Title: Proteins captured after 12 h daytime AHA labeling of zebrafish larvae, compared with unlabeled bead background

Six-day-old zebrafish larvae were kept from 9 am to 9 pm in azidohomoalanine (AHA), a methionine analogue that becomes built into proteins made during that window. Azide-tagged proteins were pulled out of whole-larva lysates with DBCO-agarose beads by copper-free click chemistry. Unlabeled larvae put through the same capture give the nonspecific background, so the comparison reflects enrichment of newly made proteins over that background.

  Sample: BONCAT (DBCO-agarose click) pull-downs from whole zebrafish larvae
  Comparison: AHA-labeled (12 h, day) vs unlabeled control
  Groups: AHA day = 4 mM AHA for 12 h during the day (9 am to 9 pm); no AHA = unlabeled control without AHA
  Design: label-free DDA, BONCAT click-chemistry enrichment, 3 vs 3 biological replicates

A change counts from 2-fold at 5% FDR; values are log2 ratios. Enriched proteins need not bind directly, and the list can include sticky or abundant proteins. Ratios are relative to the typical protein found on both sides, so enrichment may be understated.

Of 835 proteins compared, 51 were enriched.

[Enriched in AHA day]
  amy2a, Alpha-amylase [Q6P5J0]; +4.5, 3/3 agree
  prss1, Serine protease 1 [Q561Z7]; +4.3, 3/3 agree
  cpa5, Carboxypeptidase A5 [Q6PHV5]; +3.9, 3/3 agree
  apoc1, Apolipoprotein C-I [E9QFX0]; +2.9, 3/3 agree
  hspa9, 75 kDa glucose-regulated protein [F1QFC0]; +2.9, 3/3 agree
  lpl, Lipoprotein lipase [F1QHK8]; +2.9, 3/3 agree
  acadvl, Acyl-CoA dehydrogenase very long chain [F1Q8J4]; +2.7, 3/3 agree
  si:ch1073-464p5.5 [A0A2R8Q938]; +2.7, 3/3 agree
  calm2b, Calmodulin [A0A2R8RTK5]; +2.5, 3/3 agree
  agxtb, Serine--pyruvate aminotransferase [Q6PHK4]; +2.5, 3/3 agree
  ddx6, RNA helicase [E7FD91]; +2.3, 2/2 agree
  uroc1, Imidazolonepropionate hydrolase [F1QPT1]; +2.2, 3/3 agree
  got1, Aspartate aminotransferase [Q7ZUW8]; +2.0, 3/3 agree
  serpina1, Serine (Or cysteine) proteinase inhibitor, clade A (Alpha-1 antiproteinase, antitrypsin), member 1 [Q5SPJ4]; +1.8, 3/3 agree
  ddx23, RNA helicase [A0A2R8QG06]; +1.6, 3/3 agree
  apobb.1, Apolipoprotein Bb, tandem duplicate 1 [A0A286YAF6]; +1.6, 3/3 agree
  ctsd, Cathepsin D [Q8AWD9]; +1.6, 3/3 agree
  pabpc1a, Polyadenylate-binding protein 1A [F1QB54]; +1.4, 3/3 agree
  grhprb, Glyoxylate reductase/hydroxypyruvate reductase b [F1QYH7]; +1.3, 3/3 agree
  snap25a, Synaptosomal-associated protein 25-A [Q5TZ66]; +1.3, 3/3 agree
  mat2ab, S-adenosylmethionine synthase [Q58EF9]; +1.3, 3/3 agree
  ctnnb2, Catenin, beta 2 [E7FC99]; +1.0, 3/3 agree

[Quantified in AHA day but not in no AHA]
  amy2al2, Alpha-amylase [F1QTT5]; 3/3 replicates
  fah, Fumarylacetoacetase [A0A2R8Q7Q6]; 3/3 replicates
  cpa4, Carboxypeptidase A4 [F1QRY2]; 3/3 replicates
  hebp2, Heme-binding protein 2 [Q5SPA1]; 3/3 replicates
  epcam, Epithelial cell adhesion molecule [B8JM11]; 3/3 replicates
  pck1, Phosphoenolpyruvate carboxykinase (GTP) [F1QYH3]; 3/3 replicates
  c9, Complement component C9 [B8A565]; 3/3 replicates
  tat, Tyrosine aminotransferase [A0JMN6]; 3/3 replicates
  ucp1, Mitochondrial brown fat uncoupling protein 1 [Q7ZVP4]; 3/3 replicates
  ugp2a, UTP--glucose-1-phosphate uridylyltransferase [B8JMZ1]; 3/3 replicates
  fgb, Fibrinogen beta chain [Q6NYE1]; 3/3 replicates
  hgd, Homogentisate 1,2-dioxygenase [Q6P2V4]; 3/3 replicates
  fga, Fibrinopeptide A [E9QCD1]; 3/3 replicates
  gstt1a, Glutathione transferase [E9QFP4]; 3/3 replicates
  rab11al, RAB11a, member RAS oncogene family,-like [F1RDZ1]; 3/3 replicates
  prkar1aa, cAMP-dependent protein kinase type I-alpha regulatory subunit [Q5I0F6]; 3/3 replicates
  cyp24a1, Cytochrome P450, family 24, subfamily A, polypeptide 1 [A0A0R4IBW0]; 3/3 replicates
  psmc5, Proteasome (Prosome, macropain) 26S subunit, ATPase, 5 [Q6AZC1]; 3/3 replicates
  cp, Ceruloplasmin [Q6P3G1]; 3/3 replicates
  efhd2, EF-hand domain family, member D2 [Q1LVD7]; 3/3 replicates
  zgc:172051, Zgc:172051 [F1QJD8]; 3/3 replicates
  hsp70.2, Heat shock cognate 70-kd protein, tandem duplicate 2 [B0UXR9]; 3/3 replicates
  csnk1da, Casein kinase I isoform delta-A [Q7T2E3]; 3/3 replicates
  si:ch211-125o16.4, Uncharacterized protein [A0A2R8Q0D2]; 3/3 replicates
  cyp3a65, Cytochrome P450, family 3, subfamily A, polypeptide 65 [A0A0R4IQY0]; 3/3 replicates
  c3b.1, Complement component c3b, tandem duplicate 1 [A0A0N4STW3]; 3/3 replicates
  zgc:174260, Thyroxine-binding globulin [A8KBW0]; 3/3 replicates
  stk10, Non-specific serine/threonine protein kinase [A0A0H2UKI6]; 3/3 replicates
  scp2a, Acetyl-CoA C-myristoyltransferase [Q6P4V5]; 3/3 replicates

Pancreatic digestive enzymes (alpha-amylase, serine protease 1, carboxypeptidases A5 and A4) are the most enriched. Many of the other labeled proteins are liver products, including tyrosine aminotransferase, homogentisate dioxygenase, fumarylacetoacetase, PEPCK, fibrinogen chains and complement C9. With a 12 h window, the most actively synthesized proteins stand out clearly above background.